Lipid-range metabolites in caecal contents of colonized germ-free mice

Caecal contents were taken from unstressed adult male C57BL/6J mice that were born germ-free and then moved at weaning to conventional cages holding used bedding from conventional mice, which gives them a gut microbiota. The mice ate a standard pelleted rodent chow. The extract was profiled by untargeted reversed-phase LC-MS/MS in positive ion mode, using the late-eluting method that captures lipids.

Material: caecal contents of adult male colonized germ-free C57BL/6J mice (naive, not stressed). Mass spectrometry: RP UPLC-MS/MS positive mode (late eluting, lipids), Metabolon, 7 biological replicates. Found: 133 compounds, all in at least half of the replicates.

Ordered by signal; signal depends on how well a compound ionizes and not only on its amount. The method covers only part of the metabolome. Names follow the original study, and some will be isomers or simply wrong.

1. alpha-Tocopherol
2. gamma-Tocotrienol
3. Oleoyl ethanolamide
4. gamma-Tocopherol or beta-Tocopherol
5. Stigmastadienone
6. Cer 18:1;O2/16:0
7. Sphinganine
8. Cer 18:0;O3/16:0
9. Palmitoyl ethanolamide
10. Sphingosine
11. alpha-Tocopherol acetate
12. Solanidine
13. 3-Ketosphinganine
14. LPC 16:0
15. Phytosphingosine
16. PC 16:0/18:2
17. LPC 18:2
18. PC 16:0/18:1
19. PC 18:2/18:2
20. PC 18:1/18:2 (tentative)
21. alpha-Tocotrienol
22. Linolenoyl ethanolamide
23. Stearoyl ethanolamide
24. Cer 18:0;O2/16:0
25. Carotene diol
26. MGDG 18:2_18:2 (tentative)
27. LPE 16:0
28. Sphingadienine
29. MGDG 16:0_18:2 (tentative)
30. PE 16:0/18:2
31. SM 34:1;O2
32. Bilirubin
33. LPC 18:1
34. delta-Tocopherol
35. Cer 18:1;O2/16:0;OH
36. Cholesterol
37. LPE 18:0
38. PC 18:0/18:2 (tentative)
39. Glycitein
40. DGDG 16:0/18:2 (tentative)
41. beta-Sitosterol
42. DGDG 18:2_18:2 (tentative)
43. CAR 18:1
44. LPC 18:0
45. CAR 16:0
46. LPE P-18:0 (tentative)
47. DG 18:2_18:2 (tentative)
48. PE 18:0/18:1
49. Linoleoylcholine (tentative)
50. Cholest-4-en-3-one
51. CAR 18:0
52. PG 16:0_16:0
53. LPE 18:2 (tentative)
54. SM 18:0;O2/16:0 (tentative)
55. Dehydrophytosphingosine (tentative)
56. Palmitoylcholine
57. Cer 18:0;O2/18:0 (tentative)
58. PE P-16:0/18:1 (tentative)
59. PE 16:0/18:1 | found in 6 of 7
60. CAR 18:2 (tentative) | found in 6 of 7
61. DG 18:2_18:3 (tentative)
62. Campesterol
63. LPE 18:1
64. D-Urobilin
65. Cer 20:1;O2/20:0 (tentative)
66. LPE P-18:1 (tentative)
67. CAR 18:1;DC (tentative)
68. SPB 16:0;O2 (tentative)
69. PC 18:0/18:1
70. DG 18:1_18:2
71. PE 16:0/16:0 (tentative)
72. Oleoylcholine
73. PC 16:0/16:0
74. SPH 17:1;O2
75. Cer 18:1;O2/18:0 (tentative)
76. Protoporphyrin IX
77. Cer t18:0/18:0 (tentative)
78. CAR 16:1 (tentative)
79. MGDG 18:2/18:3 (tentative)
80. PC 18:2/18:3 (tentative)
81. NAE 22:0 (tentative)
82. PS 18:0_18:1
83. Arachidoyl ethanolamide (tentative)
84. PE 18:0/18:2 (tentative)
85. PC 16:0/20:4
86. Cer 38:1;O2 (tentative)
87. DGDG 18:2/18:3 (tentative)
88. PC 16:0/16:1 (tentative)
89. Cer 18:2;O2/16:0 (tentative)
90. PE 18:2/18:2 (tentative)
91. CAR 14:0 | found in 5 of 7
92. CAR 12:0
93. LPC 18:3 (tentative)
94. CAR 20:1 (tentative)
95. PE 18:1/18:2 (tentative)
96. Retinol
97. Cer 40:2;O2 (tentative) | found in 6 of 7
98. Lignoceroyl ethanolamide (tentative)
99. DGDG 16:0/18:3
100. PE 16:0/20:4 (tentative)
101. Fucosterol | found in 6 of 7
102. LPC P-16:0 (tentative) | found in 6 of 7
103. Bilirubin (tentative)
104. Cer 42:3;O2 (tentative)
105. Cer 18:1;O2/14:0 or Cer 16:1;O2/16:0 (tentative)
106. CAR 17:0 (tentative)
107. CAR 14:1 (tentative) | found in 5 of 7
108. PE P-16:0/20:4 (tentative) | found in 6 of 7
109. DG 16:0_18:2 (tentative) | found in 4 of 7
110. PE P-18:0/20:4 (tentative) | found in 6 of 7
111. CAR 15:0 (tentative) | found in 5 of 7
112. Stearoylcholine (tentative) | found in 6 of 7
113. CAR 20:2 (tentative)
114. Biliverdin
115. Stigmasterol | found in 6 of 7
116. CAR 18:0;DC (tentative) | found in 5 of 7
117. SM 42:2;O2 (tentative) | found in 4 of 7
118. PE 18:0/20:4 | found in 6 of 7
119. SM 18:1;O2/16:0;O (tentative) | found in 6 of 7
120. PC 18:0/20:4 | found in 5 of 7
121. Cer 18:1;O2/17:0 (tentative) | found in 5 of 7
122. MGDG 16:0_18:3 (tentative) | found in 6 of 7
123. Erucoyl ethanolamide (tentative) | found in 6 of 7
124. CAR 20:0 (tentative) | found in 6 of 7
125. PC 16:0/18:0 | found in 5 of 7
126. CAR 11:1 | found in 6 of 7
127. DGDG 18:3_18:3 | found in 6 of 7
128. PC 16:0/22:6 | found in 5 of 7
129. CAR 20:4 | found in 6 of 7
130. PC 14:0/16:0 | found in 4 of 7
131. CAR 18:1;OH | found in 5 of 7
132. SPB 16:1;O2 (tentative)
133. Afromosin | found in 4 of 7

Vitamin E forms lead the list, including alpha-tocopherol, tocotrienols and tocopherol acetate, the synthetic form added to chow. Plant galactolipids (MGDG, DGDG) and phytosterols such as beta-sitosterol and campesterol also point to diet. Sphingoid bases and ceramides rank high, and some gut bacteria, notably Bacteroidetes, make sphingolipids.